CL 18:2_18:1_18:2_22:6

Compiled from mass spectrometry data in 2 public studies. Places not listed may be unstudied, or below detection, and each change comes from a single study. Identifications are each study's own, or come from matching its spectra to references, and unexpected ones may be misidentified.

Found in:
- A549 cells (Homo sapiens); 1 study
- LS174T cells (Homo sapiens); 1 study
- kidney (Mus musculus); 1 study
- liver (Mus musculus); 1 study